Title: SSR4 (Signal sequence receptor subunit delta), Oryctolagus cuniculus

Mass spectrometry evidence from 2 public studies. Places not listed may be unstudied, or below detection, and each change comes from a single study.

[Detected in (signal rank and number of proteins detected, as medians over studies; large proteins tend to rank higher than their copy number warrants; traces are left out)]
* liver; no. 650 of 1100 (1 study)
* liver (Oryctolagus cuniculus with Rabbit haemorrhagic disease virus); no. 800 of 1200 (1 study)
* heart left ventricle; no. 2300 of 4300 (1 study)